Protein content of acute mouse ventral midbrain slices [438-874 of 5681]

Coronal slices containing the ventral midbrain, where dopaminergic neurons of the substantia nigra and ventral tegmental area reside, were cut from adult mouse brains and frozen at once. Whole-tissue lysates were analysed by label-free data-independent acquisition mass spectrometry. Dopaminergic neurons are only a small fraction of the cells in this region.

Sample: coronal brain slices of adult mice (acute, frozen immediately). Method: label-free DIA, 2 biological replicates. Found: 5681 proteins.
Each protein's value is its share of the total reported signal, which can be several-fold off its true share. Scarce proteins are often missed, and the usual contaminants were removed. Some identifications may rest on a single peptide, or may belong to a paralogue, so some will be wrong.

Eef1d (Elongation factor 1-delta): 0.045%; Grhpr (Glyoxylate reductase/hydroxypyruvate reductase): 0.045%; Nipsnap1 (Protein NipSnap homolog 1): 0.045%; Mapk1 (Mitogen-activated protein kinase 1): 0.045%; Pfkl (ATP-dependent 6-phosphofructokinase, liver type): 0.044%; Rab1a (Ras-related protein Rab-1A): 0.044%; Capza2 (F-actin-capping protein subunit alpha-2): 0.044%; Anxa6 (Annexin A6): 0.044%; Ndufs7 (NADH dehydrogenase [ubiquinone] iron-sulfur protein 7, mitochondrial): 0.044%.
Ndufa13 (NADH dehydrogenase [ubiquinone] 1 alpha subcomplex subunit 13): 0.044%; Slc12a5 (Solute carrier family 12 member 5): 0.044%; Gnai1 (Guanine nucleotide-binding protein G(i) subunit alpha-1): 0.044%; Cyrib (CYFIP-related Rac1 interactor B): 0.044%; Idh2 (Isocitrate dehydrogenase [NADP], mitochondrial): 0.044%; Atp6v1f (V-type proton ATPase subunit F): 0.044%; Cd9 (CD9 antigen): 0.043%; Uqcr10 (Cytochrome b-c1 complex subunit 9): 0.043%; St13 (Hsc70-interacting protein): 0.043%.
Sh3gl2 (Endophilin-A1): 0.043%; S100b (Protein S100-B): 0.043%; Fabp3 (Fatty acid-binding protein, heart): 0.043%; Skp1 (S-phase kinase-associated protein 1): 0.043%; Cct8 (T-complex protein 1 subunit theta): 0.043%; Sh3glb2 (Endophilin-B2): 0.043%; Sepsecs (O-phosphoseryl-tRNA(Sec) selenium transferase): 0.042%; Gpd1 (Glycerol-3-phosphate dehydrogenase [NAD(+)], cytoplasmic): 0.042%; Cd47 (Leukocyte surface antigen CD47): 0.042%.
Chchd3 (MICOS complex subunit Mic19): 0.042%; Efhd2 (EF-hand domain-containing protein D2): 0.042%; Aldh1a1 (Aldehyde dehydrogenase 1A1): 0.042%; Ndufb4 (NADH dehydrogenase [ubiquinone] 1 beta subcomplex subunit 4): 0.042%; Dnm1l (Dynamin-1-like protein): 0.041%; Kcnab2 (Voltage-gated potassium channel subunit beta-2): 0.041%; Pcbp1 (Poly(rC)-binding protein 1): 0.041%; Cntnap1 (Contactin-associated protein 1): 0.041%; Mapk3 (Mitogen-activated protein kinase 3): 0.041%.
Slc1a3 (Excitatory amino acid transporter 1): 0.041%; Echs1 (Enoyl-CoA hydratase, mitochondrial): 0.041%; Bdh1 (D-beta-hydroxybutyrate dehydrogenase, mitochondrial): 0.041%; Dync1h1 (Cytoplasmic dynein 1 heavy chain 1): 0.041%; Sccpdh (Saccharopine dehydrogenase-like oxidoreductase): 0.041%; Eef2 (Elongation factor 2): 0.04%; Psma7 (Proteasome subunit alpha type-7): 0.04%; Epb41l2 (Band 4.1-like protein 2): 0.04%; Vgf (Neurosecretory protein VGF): 0.04%.
Atp6v1h (V-type proton ATPase subunit H): 0.04%; Cct7 (T-complex protein 1 subunit eta): 0.04%; Phb2 (Prohibitin-2): 0.04%; Cdk5rap2 (CDK5 regulatory subunit-associated protein 2): 0.04%; Prnp (Major prion protein): 0.04%; Pafah1b1 (Platelet-activating factor acetylhydrolase IB subunit beta): 0.04%; Septin8 (Septin-8): 0.039%; Cox7c (Cytochrome c oxidase subunit 7C, mitochondrial): 0.039%; Rala (Ras-related protein Ral-A): 0.039%.
Eef1g (Elongation factor 1-gamma): 0.039%; Ndufa9 (NADH dehydrogenase [ubiquinone] 1 alpha subcomplex subunit 9, mitochondrial): 0.039%; Atp6v0c (V-type proton ATPase 16 kDa proteolipid subunit c): 0.039%; Napb (Beta-soluble NSF attachment protein): 0.038%; Pfn1 (Profilin-1): 0.038%; Rab7a (Ras-related protein Rab-7a): 0.038%; Syngr1 (Synaptogyrin-1): 0.038%; Actn1 (Alpha-actinin-1): 0.038%; Vps35 (Vacuolar protein sorting-associated protein 35): 0.038%.
Slc2a3 (Solute carrier family 2, facilitated glucose transporter member 3): 0.038%; Exoc3 (Exocyst complex component 3): 0.038%; Pura (Transcriptional activator protein Pur-alpha): 0.038%; Ndufs2 (NADH dehydrogenase [ubiquinone] iron-sulfur protein 2, mitochondrial): 0.038%; Pgm1 (Phosphoglucomutase-1): 0.038%; Synj1 (Synaptojanin-1): 0.038%; Lgi1 (Leucine-rich glioma-inactivated protein 1): 0.037%; Rab1b (Ras-related protein Rab-1B): 0.037%; Mtch2 (Mitochondrial carrier homolog 2): 0.037%.
Etfa (Electron transfer flavoprotein subunit alpha, mitochondrial): 0.037%; Cand1 (Cullin-associated NEDD8-dissociated protein 1): 0.037%; Cct3 (T-complex protein 1 subunit gamma): 0.037%; Phb1 (Prohibitin 1): 0.037%; Timm9 (Mitochondrial import inner membrane translocase subunit Tim9): 0.037%; Adh5 (Alcohol dehydrogenase class-3): 0.037%; Pmpcb (Mitochondrial-processing peptidase subunit beta): 0.037%; Hnrnpd (Heterogeneous nuclear ribonucleoprotein D0): 0.037%; Gls (Glutaminase kidney isoform, mitochondrial): 0.037%.
Ndufb9 (NADH dehydrogenase [ubiquinone] 1 beta subcomplex subunit 9): 0.037%; Timm13 (Mitochondrial import inner membrane translocase subunit Tim13): 0.037%; Pin1 (Peptidyl-prolyl cis-trans isomerase NIMA-interacting 1): 0.037%; Tomm70 (Mitochondrial import receptor subunit TOM70): 0.037%; Ttyh1 (Protein tweety homolog 1): 0.037%; Kcna4 (Potassium voltage-gated channel subfamily A member 4): 0.037%; Bin1 (Myc box-dependent-interacting protein 1): 0.037%; Macroh2a1 (Core histone macro-H2A.1): 0.037%; Ndufa8 (NADH dehydrogenase [ubiquinone] 1 alpha subcomplex subunit 8): 0.036%.
Gda (Guanine deaminase): 0.036%; Hnrnpa1 (Heterogeneous nuclear ribonucleoprotein A1): 0.036%; Gnas (Protein ALEX): 0.036%; Mapre2 (Microtubule-associated protein RP/EB family member 2): 0.036%; Cbr3 (Carbonyl reductase [NADPH] 3): 0.036%; Epb41l1 (Band 4.1-like protein 1): 0.036%; Hspa4l (Heat shock 70 kDa protein 4L): 0.036%; Lactb (Serine beta-lactamase-like protein LACTB, mitochondrial): 0.036%; Lap3 (Cytosol aminopeptidase): 0.036%.
Eif4a1 (Eukaryotic initiation factor 4A-I): 0.036%; Pgp (Glycerol-3-phosphate phosphatase): 0.036%; Hepacam (Hepatic and glial cell adhesion molecule): 0.036%; Map2k2 (Dual specificity mitogen-activated protein kinase kinase 2): 0.035%; Ndufs4 (NADH dehydrogenase [ubiquinone] iron-sulfur protein 4, mitochondrial): 0.035%; Atp8a1 (Phospholipid-transporting ATPase IA): 0.035%; Arpc1a (Actin-related protein 2/3 complex subunit 1A): 0.035%; Ptges3 (Prostaglandin E synthase 3): 0.035%; Ptpa (Serine/threonine-protein phosphatase 2A activator): 0.035%.
Pcbp2 (Poly(rC)-binding protein 2): 0.035%; Cmpk1 (UMP-CMP kinase): 0.035%; Tcp1 (T-complex protein 1 subunit alpha): 0.035%; Pcmt1 (Protein-L-isoaspartate(D-aspartate) O-methyltransferase): 0.035%; Adam22 (Disintegrin and metalloproteinase domain-containing protein 22): 0.035%; Rab2a (Ras-related protein Rab-2A): 0.035%; Cryab (Alpha-crystallin B chain): 0.035%; Hras (GTPase HRas): 0.035%; Kcna1 (Potassium voltage-gated channel subfamily A member 1): 0.035%.
Cct6a (T-complex protein 1 subunit zeta): 0.035%; Cct2 (T-complex protein 1 subunit beta): 0.035%; Acsbg1 (Long-chain-fatty-acid--CoA ligase ACSBG1): 0.035%; Gnaq (Guanine nucleotide-binding protein G(q) subunit alpha): 0.034%; Samm50 (Sorting and assembly machinery component 50 homolog): 0.034%; Fxyd6 (FXYD domain-containing ion transport regulator 6): 0.034%; Vapa (Vesicle-associated membrane protein-associated protein A): 0.034%; Naxe (NAD(P)H-hydrate epimerase): 0.034%; Ap2a1 (AP-2 complex subunit alpha-1): 0.034%.
Ppid (Peptidyl-prolyl cis-trans isomerase D): 0.034%; Dpysl4 (Dihydropyrimidinase-related protein 4): 0.034%; Fasn (Fatty acid synthase): 0.034%; Taldo1 (Transaldolase): 0.034%; Rac1 (Ras-related C3 botulinum toxin substrate 1): 0.034%; Lasp1 (LIM and SH3 domain protein 1): 0.034%; Slc44a1 (Choline transporter-like protein 1): 0.033%; Hibadh (3-hydroxyisobutyrate dehydrogenase, mitochondrial): 0.033%; Acin1 (Apoptotic chromatin condensation inducer in the nucleus): 0.033%.
Pak1 (Serine/threonine-protein kinase PAK 1): 0.033%; Cd200 (OX-2 membrane glycoprotein): 0.033%; Maoa (Amine oxidase [flavin-containing] A): 0.033%; Psat1 (Phosphoserine aminotransferase): 0.033%; Napa (Alpha-soluble NSF attachment protein): 0.033%; Pea15 (Astrocytic phosphoprotein PEA-15): 0.033%; Phf24 (PHD finger protein 24): 0.033%; Ank3 (Ankyrin-3): 0.033%; Ap1b1 (AP-1 complex subunit beta-1): 0.033%.
Cdc42 (Cell division control protein 42 homolog): 0.032%; Arpc5l (Actin-related protein 2/3 complex subunit 5-like protein): 0.032%; Ndufab1 (Acyl carrier protein, mitochondrial): 0.032%; Rpsa (Small ribosomal subunit protein uS2): 0.032%; Lynx1 (Ly-6/neurotoxin-like protein 1): 0.032%; Slc6a3 (Sodium-dependent dopamine transporter): 0.032%; Endod1 (Endonuclease domain-containing 1 protein): 0.032%; Psma1 (Proteasome subunit alpha type-1): 0.032%; H2AC11/H2AC6/H2AC12/… (Histone H2A type 1): 0.032%.
Slc8a2 (Sodium/calcium exchanger 2): 0.032%; Hnrnpk (Heterogeneous nuclear ribonucleoprotein K): 0.032%; Dpysl5 (Dihydropyrimidinase-related protein 5): 0.032%; Pde1a (Dual specificity calcium/calmodulin-dependent 3',5'-cyclic nucleotide phosphodiesterase 1A): 0.032%; Tpm2 (Tropomyosin beta chain): 0.031%; Add2 (Beta-adducin): 0.031%; Sv2b (Synaptic vesicle glycoprotein 2B): 0.031%; Dmtn (Dematin): 0.031%; Ank2 (Ankyrin-2): 0.031%.
Atp5f1e (ATP synthase F(1) complex subunit epsilon, mitochondrial): 0.031%; Mtpn (Myotrophin): 0.031%; Plec (Plectin): 0.031%; Glrx (Glutaredoxin-1): 0.031%; Ndufb5 (NADH dehydrogenase [ubiquinone] 1 beta subcomplex subunit 5, mitochondrial): 0.031%; Ppp1cb (Serine/threonine-protein phosphatase PP1-beta catalytic subunit): 0.031%; Gng3 (Guanine nucleotide-binding protein G(I)/G(S)/G(O) subunit gamma-3): 0.031%; Hpcal1 (Hippocalcin-like protein 1): 0.031%; Capn2 (Calpain-2 catalytic subunit): 0.03%.
Cap2 (Adenylyl cyclase-associated protein 2): 0.03%; H1-0 (Histone H1.0): 0.03%; Slc6a9 (Sodium- and chloride-dependent glycine transporter 1): 0.03%; Opa1 (Dynamin-like GTPase OPA1, mitochondrial): 0.03%; Cndp2 (Cytosolic non-specific dipeptidase): 0.03%; Ahcy (Adenosylhomocysteinase): 0.03%; Rps19 (Small ribosomal subunit protein eS19): 0.03%; Clic4 (Chloride intracellular channel protein 4): 0.03%; Akr1a1 (Aldo-keto reductase family 1 member A1): 0.03%.
Opalin (Opalin): 0.03%; Pdxp (Chronophin): 0.03%; Sncg (Gamma-synuclein): 0.03%; Nipsnap2 (Protein NipSnap homolog 2): 0.03%; Ogt (UDP-N-acetylglucosamine--peptide N-acetylglucosaminyltransferase 110 kDa subunit): 0.029%; Phyhipl (Phytanoyl-CoA hydroxylase-interacting protein-like): 0.029%; Bcat1 (Branched-chain-amino-acid aminotransferase, cytosolic): 0.029%; Tst (Thiosulfate sulfurtransferase): 0.029%; Kif5b (Kinesin-1 heavy chain): 0.029%.
Fxyd7 (FXYD domain-containing ion transport regulator 7): 0.029%; Rdx (Radixin): 0.029%; Dock3 (Dedicator of cytokinesis protein 3): 0.029%; Ppp2r2a (Serine/threonine-protein phosphatase 2A 55 kDa regulatory subunit B alpha isoform): 0.029%; Ivd (Isovaleryl-CoA dehydrogenase, mitochondrial): 0.029%; Hapln1 (Hyaluronan and proteoglycan link protein 1): 0.028%; Ndufb1 (NADH dehydrogenase [ubiquinone] 1 beta subcomplex subunit 1): 0.028%; Cttn (Src substrate cortactin): 0.028%; Septin3 (Neuronal-specific septin-3): 0.028%.
Gphn (Gephyrin): 0.028%; Gnb5 (Guanine nucleotide-binding protein subunit beta-5): 0.028%; Ndufa5 (NADH dehydrogenase [ubiquinone] 1 alpha subcomplex subunit 5): 0.028%; Dctn1 (Dynactin subunit 1): 0.028%; Acp1 (Low molecular weight phosphotyrosine protein phosphatase): 0.028%; Cntnap2 (Contactin-associated protein-like 2): 0.028%; Tagln (Transgelin): 0.028%; Actr2 (Actin-related protein 2): 0.028%; Plpp3 (Phospholipid phosphatase 3): 0.028%.
Txnl1 (Thioredoxin-like protein 1): 0.028%; Acsl6 (Long-chain-fatty-acid--CoA ligase 6): 0.028%; Atp5mk (ATP synthase F(0) complex subunit k, mitochondrial): 0.027%; Psmb1 (Proteasome subunit beta type-1): 0.027%; Ass1 (Argininosuccinate synthase): 0.027%; Atp2b1 (Plasma membrane calcium-transporting ATPase 1): 0.027%; Prkacb (cAMP-dependent protein kinase catalytic subunit beta): 0.027%; Ctbp1 (C-terminal-binding protein 1): 0.027%; Ddah1 (N(G),N(G)-dimethylarginine dimethylaminohydrolase 1): 0.027%.
Scamp1 (Secretory carrier-associated membrane protein 1): 0.027%; Pip4k2b (Phosphatidylinositol 5-phosphate 4-kinase type-2 beta): 0.027%; Cct4 (T-complex protein 1 subunit delta): 0.027%; Rps3 (Small ribosomal subunit protein uS3): 0.027%; Ctsd (Cathepsin D): 0.027%; Tpt1 (Translationally-controlled tumor protein): 0.027%; Ube2l3 (Ubiquitin-conjugating enzyme E2 L3): 0.027%; Cnrip1 (CB1 cannabinoid receptor-interacting protein 1): 0.027%; Calb1 (Calbindin): 0.027%.
Mtnd1 (NADH-ubiquinone oxidoreductase chain 1): 0.027%; Ehd1 (EH domain-containing protein 1): 0.027%; Rufy3 (Protein RUFY3): 0.027%; Alcam (CD166 antigen): 0.027%; Pclo (Protein piccolo): 0.026%; Aamdc (Mth938 domain-containing protein): 0.026%; Impa1 (Inositol monophosphatase 1): 0.026%; Eef1b (Elongation factor 1-beta): 0.026%; Psma3 (Proteasome subunit alpha type-3): 0.026%.
Mtch1 (Mitochondrial carrier homolog 1): 0.026%; Ndufa6 (NADH dehydrogenase [ubiquinone] 1 alpha subcomplex subunit 6): 0.026%; Map4 (Microtubule-associated protein 4): 0.026%; Arl8a (ADP-ribosylation factor-like protein 8A): 0.026%; Myl12b (Myosin regulatory light chain 12B): 0.026%; Psma4 (Proteasome subunit alpha type-4): 0.026%; Ndufa3 (NADH dehydrogenase [ubiquinone] 1 alpha subcomplex subunit 3): 0.026%; Map1lc3a (Microtubule-associated protein 1 light chain 3 alpha): 0.026%; Has1 (Hyaluronan synthase 1): 0.026%.
Cap1 (Adenylyl cyclase-associated protein 1): 0.026%; Bsg (Basigin): 0.026%; Gpd1l (Glycerol-3-phosphate dehydrogenase 1-like protein): 0.026%; Nedd8 (Ubiquitin-like protein NEDD8): 0.026%; Atp6v1d (V-type proton ATPase subunit D): 0.025%; Rab10 (Ras-related protein Rab-10): 0.025%; Pacs1 (Phosphofurin acidic cluster sorting protein 1): 0.025%; Pcp4l1 (Purkinje cell protein 4-like protein 1): 0.025%; Bcr (Breakpoint cluster region protein): 0.025%.
Kif1a (Kinesin-like protein KIF1A): 0.025%; Septin11 (Septin-11): 0.025%; Rps3a (Small ribosomal subunit protein eS1): 0.025%; Miga2 (Mitoguardin 2): 0.025%; Prps2 (Ribose-phosphate pyrophosphokinase 2): 0.025%; Hadha (Trifunctional enzyme subunit alpha, mitochondrial): 0.025%; Sec14l2 (SEC14-like protein 2): 0.025%; Letm1 (Mitochondrial proton/calcium exchanger protein): 0.025%; Tmem30a (Cell cycle control protein 50A): 0.025%.
Dctn3 (Dynactin subunit 3): 0.025%; Bpnt1 (3'(2'),5'-bisphosphate nucleotidase 1): 0.025%; Esd (S-formylglutathione hydrolase): 0.025%; Dync1li1 (Cytoplasmic dynein 1 light intermediate chain 1): 0.025%; Lin7c (Protein lin-7 homolog C): 0.025%; P4hb (Protein disulfide-isomerase): 0.025%; Hacd3 (Very-long-chain (3R)-3-hydroxyacyl-CoA dehydratase 3): 0.025%; Arpc3 (Actin-related protein 2/3 complex subunit 3): 0.025%; Stxbp5 (Syntaxin-binding protein 5): 0.025%.
Gpr158 (Metabotropic glycine receptor): 0.025%; Gdap1 (Ganglioside-induced differentiation-associated protein 1): 0.025%; Ctsb (Cathepsin B): 0.025%; Pacsin2 (Protein kinase C and casein kinase substrate in neurons protein 2): 0.024%; Ncald (Neurocalcin-delta): 0.024%; Glod4 (Glyoxalase domain-containing protein 4): 0.024%; L1cam (Neural cell adhesion molecule L1): 0.024%; Dynlrb1 (Dynein light chain roadblock-type 1): 0.024%; Sirpa (Tyrosine-protein phosphatase non-receptor type substrate 1): 0.024%.
Pgd (6-phosphogluconate dehydrogenase, decarboxylating): 0.024%; Reep5 (Receptor expression-enhancing protein 5): 0.024%; Crym (Ketimine reductase mu-crystallin): 0.024%; Ptma (Prothymosin alpha): 0.024%; Rab5c (Ras-related protein Rab-5C): 0.024%; Spr (Sepiapterin reductase): 0.024%; Capns1 (Calpain small subunit 1): 0.024%; Ranbp1 (Ran-specific GTPase-activating protein): 0.024%; Hadh (Hydroxyacyl-coenzyme A dehydrogenase, mitochondrial): 0.024%.
Rps14 (Small ribosomal subunit protein uS11): 0.024%; Rps9 (Small ribosomal subunit protein uS4): 0.024%; Ndufv3 (NADH dehydrogenase [ubiquinone] flavoprotein 3, mitochondrial): 0.024%; Hnrnph1 (Heterogeneous nuclear ribonucleoprotein H): 0.024%; Ndufa7 (NADH dehydrogenase [ubiquinone] 1 alpha subcomplex subunit 7): 0.024%; Cotl1 (Coactosin-like protein): 0.024%; Tmem65 (Transmembrane protein 65): 0.023%; Eif4b (Eukaryotic translation initiation factor 4B): 0.023%; Pitpnb (Phosphatidylinositol transfer protein beta isoform): 0.023%.
Ubqln2 (Ubiquilin-2): 0.023%; Hnrnpc (Heterogeneous nuclear ribonucleoproteins C1/C2): 0.023%; Dpp10 (Inactive dipeptidyl peptidase 10): 0.023%; Dnaja2 (DnaJ homolog subfamily A member 2): 0.023%; Blmh (Bleomycin hydrolase): 0.023%; Get3 (ATPase GET3): 0.023%; Rap1a (Ras-related protein Rap-1A): 0.023%; Gng4 (Guanine nucleotide-binding protein G(I)/G(S)/G(O) subunit gamma-4): 0.023%; Vps26b (Vacuolar protein sorting-associated protein 26B): 0.023%.
Tmod2 (Tropomodulin-2): 0.023%; Srsf1 (Serine/arginine-rich splicing factor 1): 0.023%; Cd82 (CD82 antigen): 0.023%; Rps7 (Small ribosomal subunit protein eS7): 0.023%; Rps21 (Small ribosomal subunit protein eS21): 0.023%; Cpe (Carboxypeptidase E): 0.023%; Coro1c (Coronin-1C): 0.023%; Hnrnpu (Heterogeneous nuclear ribonucleoprotein U): 0.023%; Prxl2a (Peroxiredoxin-like 2A): 0.023%.
Tom1l2 (TOM1-like protein 2): 0.023%; Sh3bgrl3 (SH3 domain-binding glutamic acid-rich-like protein 3): 0.023%; Slc25a22 (Mitochondrial glutamate carrier 1): 0.023%; Pdhx (Pyruvate dehydrogenase protein X component, mitochondrial): 0.023%; Kpnb1 (Importin subunit beta-1): 0.023%; Acot13 (Acyl-coenzyme A thioesterase 13): 0.023%; Cyb5r3 (NADH-cytochrome b5 reductase 3): 0.023%; Padi2 (Protein-arginine deiminase type-2): 0.023%; Coro1b (Coronin-1B): 0.023%.
Scn2a (Sodium channel protein type 2 subunit alpha): 0.023%; Erp29 (Endoplasmic reticulum resident protein 29): 0.023%; Acaa2 (3-ketoacyl-CoA thiolase, mitochondrial): 0.023%; Ndufa12 (NADH dehydrogenase [ubiquinone] 1 alpha subcomplex subunit 12): 0.023%; Cox6a1 (Cytochrome c oxidase subunit 6A1, mitochondrial): 0.023%; Adk (Adenosine kinase): 0.023%; Ncan (Neurocan core protein): 0.023%; Ube2m (NEDD8-conjugating enzyme Ubc12): 0.023%; Cyb5b (Cytochrome b5 type B): 0.023%.
Ahsa1 (Activator of 90 kDa heat shock protein ATPase homolog 1): 0.023%; Nap1l4 (Nucleosome assembly protein 1-like 4): 0.023%; Pitpna (Phosphatidylinositol transfer protein alpha isoform): 0.023%; Myl9 (Myosin regulatory light polypeptide 9): 0.022%; Lmna (Prelamin-A/C): 0.022%; Akr1b1 (Aldo-keto reductase family 1 member B1): 0.022%; Negr1 (Neuronal growth regulator 1): 0.022%; Dync1i1 (Cytoplasmic dynein 1 intermediate chain 1): 0.022%; Sars1 (Serine--tRNA ligase, cytoplasmic): 0.022%.
Slc12a2 (Solute carrier family 12 member 2): 0.022%; Gmfb (Glia maturation factor beta): 0.022%; Lcp1 (Plastin-2): 0.022%; Mgst3 (Glutathione S-transferase 3, mitochondrial): 0.022%; Add3 (Gamma-adducin): 0.022%; Mt1 (Metallothionein-1): 0.022%; Kbtbd11 (Kelch repeat and BTB domain-containing protein 11): 0.022%; Cntn2 (Contactin-2): 0.022%; Rps4x (Small ribosomal subunit protein eS4): 0.022%.
Nt5e (5'-nucleotidase): 0.022%; Gabra1 (Gamma-aminobutyric acid receptor subunit alpha-1): 0.022%; Psmb6 (Proteasome subunit beta type-6): 0.022%; Flot2 (Flotillin-2): 0.022%; Coro1a (Coronin-1A): 0.022%; Phyhip (Phytanoyl-CoA hydroxylase-interacting protein): 0.022%; Hapln2 (Hyaluronan and proteoglycan link protein 2): 0.022%; Serpinb1a (Leukocyte elastase inhibitor A): 0.022%; Sgta (Small glutamine-rich tetratricopeptide repeat-containing protein alpha): 0.022%.
Srsf3 (Serine/arginine-rich splicing factor 3): 0.022%; Sgip1 (SH3-containing GRB2-like protein 3-interacting protein 1): 0.022%; Stx12 (Syntaxin-12): 0.022%; Elob (Elongin-B): 0.021%; Acat2 (Acetyl-CoA acetyltransferase, cytosolic): 0.021%; Epdr1 (Mammalian ependymin-related protein 1): 0.021%; Acyp1 (Acylphosphatase-1): 0.021%; Wbp2 (WW domain-binding protein 2): 0.021%; Etfdh (Electron transfer flavoprotein-ubiquinone oxidoreductase, mitochondrial): 0.021%.
Rplp0 (Large ribosomal subunit protein uL10): 0.021%; Vamp1 (Vesicle-associated membrane protein 1): 0.021%; Psma6 (Proteasome subunit alpha type-6): 0.021%; Glrx3 (Glutaredoxin-3): 0.021%; Lgi3 (Leucine-rich repeat LGI family member 3): 0.021%; Ddc (Aromatic-L-amino-acid decarboxylase): 0.021%; Dync1li2 (Cytoplasmic dynein 1 light intermediate chain 2): 0.021%; Paics (Bifunctional phosphoribosylaminoimidazole carboxylase/phosphoribosylaminoimidazole succinocarboxamide synthetase): 0.021%; Myo5a (Unconventional myosin-Va): 0.021%.
Crip2 (Cysteine-rich protein 2): 0.021%; Cct5 (T-complex protein 1 subunit epsilon): 0.021%; Fus (RNA-binding protein FUS): 0.021%; Ehd3 (EH domain-containing protein 3): 0.021%; Fkbp2 (Peptidyl-prolyl cis-trans isomerase FKBP2): 0.021%; Gsk3a (Glycogen synthase kinase-3 alpha): 0.021%; Rps6 (Small ribosomal subunit protein eS6): 0.021%; Acan (Aggrecan core protein): 0.021%; Lin7a (Protein lin-7 homolog A): 0.021%.
Aspa (Aspartoacylase): 0.021%; Gabarapl2 (Gamma-aminobutyric acid receptor-associated protein-like 2): 0.021%; Atl1 (Atlastin-1): 0.02%; Tpd52l2 (Tumor protein D54): 0.02%; Epn1 (Epsin-1): 0.02%; Acadl (Long-chain specific acyl-CoA dehydrogenase, mitochondrial): 0.02%; Dnajc6 (Auxilin): 0.02%; Rpl23a (Large ribosomal subunit protein uL23): 0.02%; Kcnj10 (ATP-sensitive inward rectifier potassium channel 10): 0.02%.
Rpl6 (Large ribosomal subunit protein eL6): 0.02%; Agk (Acylglycerol kinase, mitochondrial): 0.02%; Ptcd3 (Small ribosomal subunit protein mS39): 0.02%; Ndufa1 (NADH dehydrogenase [ubiquinone] 1 alpha subcomplex subunit 1): 0.02%; Eif4a2 (Eukaryotic initiation factor 4A-II): 0.02%; Csnk2b (Casein kinase II subunit beta): 0.02%; Mrpl12 (Large ribosomal subunit protein bL12m): 0.02%; Iars2 (Isoleucine--tRNA ligase, mitochondrial): 0.02%; Rab3c (Ras-related protein Rab-3C): 0.02%.
Slc44a2 (Choline transporter-like protein 2): 0.02%; Sri (Sorcin): 0.02%; Ptgr3 (Prostaglandin reductase-3): 0.02%; Sfpq (Splicing factor, proline- and glutamine-rich): 0.02%; Rps10 (Small ribosomal subunit protein eS10): 0.02%; Nsfl1c (NSFL1 cofactor p47): 0.02%; Chchd6 (MICOS complex subunit Mic25): 0.02%; Hp1bp3 (Heterochromatin protein 1-binding protein 3): 0.02%; Myl6b (Myosin light chain 6B): 0.02%.
Atp5mj (ATP synthase F(0) complex subunit j, mitochondrial): 0.02%; Pgrmc2 (Membrane-associated progesterone receptor component 2): 0.02%; Kif2a (Kinesin-like protein KIF2A): 0.02%; Rps5 (Small ribosomal subunit protein uS7): 0.02%; Acyp2 (Acylphosphatase-2): 0.02%; Ndrg1 (Protein NDRG1): 0.02%; Aak1 (AP2-associated protein kinase 1): 0.019%; Sfxn1 (Sideroflexin-1): 0.019%; Nt5c (5'(3')-deoxyribonucleotidase, cytosolic type): 0.019%.
Lgalsl (Galectin-related protein): 0.019%; Cadm1 (Cell adhesion molecule 1): 0.019%; Atp2b4 (Plasma membrane calcium-transporting ATPase 4): 0.019%; Fabp7 (Fatty acid-binding protein, brain): 0.019%; Ak3 (GTP:AMP phosphotransferase AK3, mitochondrial): 0.019%; Psma5 (Proteasome subunit alpha type-5): 0.019%; Stk39 (STE20/SPS1-related proline-alanine-rich protein kinase): 0.019%; Prkcsh (Glucosidase 2 subunit beta): 0.019%; Sumo3 (Small ubiquitin-related modifier 3): 0.019%.
Hmgb1 (High mobility group protein B1): 0.019%; Gsto1 (Glutathione S-transferase omega-1): 0.019%; Srsf2 (Serine/arginine-rich splicing factor 2): 0.019%; Enpp6 (Glycerophosphocholine cholinephosphodiesterase ENPP6): 0.019%; Ddah2 (Putative hydrolase DDAH2): 0.019%.